**TMP**

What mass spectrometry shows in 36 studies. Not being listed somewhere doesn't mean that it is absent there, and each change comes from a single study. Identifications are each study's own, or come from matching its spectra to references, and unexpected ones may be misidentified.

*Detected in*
cultured cells (Escherichia coli): 3 studies
heart (Mus musculus): 3 studies
cecal contents (Mus musculus): 3 studies
HEK293 cells (Homo sapiens): 2 studies
liver (Mus musculus): 2 studies
cultured cells (Saccharomyces cerevisiae): 2 studies
cultured cells (Acinetobacter johnsonii): 1 study
cultured cells (Acinetobacter radioresistens): 1 study
RKO cells (Homo sapiens): 1 study
sputum (Homo sapiens): 1 study
pluripotent stem cells (Homo sapiens): 1 study
K562 cells (Homo sapiens): 1 study
feces (Homo sapiens): 1 study
HOG cells (Homo sapiens): 1 study
U2OS cells (Homo sapiens): 1 study
HEK293T cells (Homo sapiens): 1 study
cultured cells (Lacticaseibacillus casei): 1 study
NIH-3T3 cells (Mus musculus): 1 study
glioblastoma neurospheres (Mus musculus): 1 study
bone marrow-derived macrophages (Mus musculus): 1 study
blood plasma (Mus musculus): 1 study
podocytes (Mus musculus): 1 study
tumor-infiltrating neutrophils (Mus musculus): 1 study
kidney (Mus musculus): 1 study
colon mucosa (Mus musculus): 1 study
proximal small intestine contents (Mus musculus): 1 study
mid small intestine contents (Mus musculus): 1 study
distal small intestine contents (Mus musculus): 1 study
spleen (Mus musculus): 1 study
cultured cells (Salmonella enterica): 1 study
cultured cells (Vibrio cholerae): 1 study
feces (microbial community with Mus musculus): 1 study

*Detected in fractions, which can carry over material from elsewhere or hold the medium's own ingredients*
cultured cells, culture medium (Acinetobacter johnsonii): 1 study
cultured cells, culture medium (Acinetobacter radioresistens): 1 study
cultured cells, culture medium (Escherichia coli): 1 study

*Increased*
SPF microbiota colonization vs germ-free [cecum content of 12-week-old mice]: 4.1-fold (n=7)
1000 nM methotrexate (24 h) vs vehicle [human K562 cells]: 4.9-fold (n=10)
nephron progenitor Tsc1 knockout vs wild type, both vehicle [kidneys of newborn (P0) mice]: 1.8-fold (n=7)
high-fat diet with 1.5% BHA vs high-fat diet alone [liver of adult male and female C57BL/6J mice]: 1.7-fold (n=14)
Tug1 knockdown vs pLKO control [differentiated mouse podocyte cell line cells]: 2.3-fold (n=3)

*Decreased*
LPS + IFN-gamma (18 h) vs untreated, in wild-type cells [bone marrow-derived macrophages from mice]: 1.5-fold (n=4)
amoxicillin vs vehicle [luminal contents of the cecum of C57BL/6 mice]: 6.9-fold (n=6)
4 h after SAM withdrawal vs 0 h [SAM1 SAM2 double-knockout Saccharomyces cerevisiae cells (CEN.PK)]: 3.3-fold (n=3)
6 h after SAM withdrawal vs 0 h [SAM1 SAM2 double-knockout Saccharomyces cerevisiae cells (CEN.PK)]: 3.8-fold (n=3)
15 h after SAM withdrawal vs 0 h [SAM1 SAM2 double-knockout Saccharomyces cerevisiae cells (CEN.PK)]: 2.7-fold (n=3)
amoxicillin vs vehicle [luminal contents of the distal small intestine of C57BL/6 mice]: 3.6-fold (n=6)
20 mM N-methyl-arginine vs PBS vehicle, in sgTomato control cells [human HEK293 cells grown in DMEM with 10% dialyzed FBS]: 1.8-fold (n=3)
20 mM N-methyl-arginine vs PBS vehicle, in ALDH7A1 knockout cells [human HEK293 cells grown in DMEM with 10% dialyzed FBS]: 1.8-fold (n=3)
BAY 2402234 vs DMSO, in empty-vector cells [human HOG oligodendroglioma cells expressing empty vector]: 6.4-fold (n=8)
BAY 2402234 vs DMSO, in IDH1 R132H cells [human HOG oligodendroglioma cells expressing IDH1 R132H]: 7.3-fold (n=8)
prenatal rapamycin vs vehicle in Tsc1 knockout [kidneys of newborn (P0) mice]: 3.7-fold (n=5)
high-fat diet vs normal chow diet [liver of adult male and female C57BL/6J mice]: 1.9-fold (n=39)
amoxicillin vs vehicle [luminal contents of the mid small intestine of C57BL/6 mice]: 27-fold (n=6)